3-(4-Hydroxyphenyl)lactic acid

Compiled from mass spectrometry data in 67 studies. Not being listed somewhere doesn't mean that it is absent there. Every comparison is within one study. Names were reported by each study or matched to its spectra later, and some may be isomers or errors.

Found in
- blood plasma (Homo sapiens): 14 studies
- blood serum (Mus musculus): 5 studies
- blood serum (Homo sapiens): 4 studies
- feces (Homo sapiens): 3 studies
- blood plasma (Mus musculus): 3 studies
- skeletal muscle (Bos taurus): 2 studies
- blood (Homo sapiens): 2 studies
- lung (Mus musculus): 2 studies
- cecal contents (Mus musculus): 2 studies
- heart (Mus musculus): 2 studies
- colon contents (Mus musculus): 2 studies
- blood plasma (Rattus norvegicus): 2 studies
- blood serum (Canis lupus familiaris): 1 study
- root (Cynodon transvaalensis with Belonolaimus longicaudatus): 1 study
- scalp (Homo sapiens): 1 study
- sputum (Homo sapiens): 1 study
- pancreatic cyst fluid (Homo sapiens): 1 study
- pluripotent stem cells (Homo sapiens): 1 study
- induced neurons (Homo sapiens): 1 study
- muscle (Homo sapiens): 1 study
- blood serum (Homo sapiens with Plasmodium falciparum): 1 study
- liver (Homo sapiens): 1 study
- urine (Homo sapiens): 1 study
- red blood cells (Homo sapiens): 1 study
- cerebrospinal fluid (Homo sapiens): 1 study
- brain (Mus musculus): 1 study
- hindbrain (Mus musculus): 1 study
- NIH-3T3 cells (Mus musculus): 1 study
- glioblastoma neurospheres (Mus musculus): 1 study
- placenta (Mus musculus): 1 study
- cecal contents (Mus musculus with Clostridioides difficile): 1 study
- blood (Mus musculus): 1 study
- CD8+ T cells (Mus musculus): 1 study
- blood plasma (Mus musculus with Plasmodium chabaudi): 1 study
- cecum (Mus musculus with Escherichia coli): 1 study
- cecum (Mus musculus): 1 study
- spleen B cells (Mus musculus): 1 study
- colon mucosa (Mus musculus): 1 study
- extraocular muscle (Mus musculus): 1 study
- quadriceps muscle (Mus musculus): 1 study
- liver (Mus musculus): 1 study
- stomach contents (Mus musculus): 1 study
- proximal small intestine contents (Mus musculus): 1 study
- mid small intestine contents (Mus musculus): 1 study
- distal small intestine contents (Mus musculus): 1 study
- bronchoalveolar lavage fluid (Mus musculus): 1 study
- fruit (Phoenix dactylifera): 1 study
- amniotic fluid (Rattus norvegicus): 1 study
- hippocampus (Rattus norvegicus): 1 study
- cerebral cortex (Rattus norvegicus): 1 study
- blood plasma (Tamiasciurus hudsonicus): 1 study
- flag leaf (Triticum aestivum): 1 study

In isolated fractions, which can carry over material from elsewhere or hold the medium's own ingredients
- BeWo cells, culture medium (Homo sapiens): 1 study

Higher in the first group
- STZ plus high-fat diet (STAM) vs control at 10 weeks of age, in serum of male C57BL/6 STAM-model mice at 10 weeks of age: 2.7x (n=5)
- bleomycin (1 week) vs saline, in bronchoalveolar lavage fluid of adult male C57BL/6 mice: 3.4x (n=6)
- bleomycin (2 weeks) vs saline, in bronchoalveolar lavage fluid of adult male C57BL/6 mice: 3x (n=6)
- 24 h after C. difficile challenge vs before challenge, in cecal content of cefoperazone-treated adult C57BL/6 mice: 2.2x (n=7)
- amoxicillin vs vehicle, in luminal contents of the cecum of C57BL/6 mice: 7.4x (n=6)

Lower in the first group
- Sirt2 knockout vs wild type, in CD8+ T cells purified from mouse spleen and stimulated with anti-CD3 for 72 h: 1.8x (n=4)
- amoxicillin vs vehicle, in luminal contents of the distal small intestine of C57BL/6 mice: 2.8x (n=6)
- high temperature vs control temperature, 10 days, in flag leaves of stay-green bread wheat genotype: 1.9x (n=6)
- mutant IDH1 (NPAI) vs NPA, in neurosphere cultures of primary glioblastoma cells from mice: 2x (n=4)
- amoxicillin vs vehicle, in luminal contents of the mid small intestine of C57BL/6 mice: 2.6x (n=6)
- pasture-finished vs grain-finished, in cooked pectoralis profundus muscle of Black Angus cattle: 1.9x (n=18)
- grass-fed (pasture-finished) vs grain-fed, in longissimus dorsi muscle (ribeye) of Black Angus cattle: 2.8x (n=8)
- amoxicillin vs vehicle, in luminal contents of the stomach of C57BL/6 mice: 6.1x (n=6)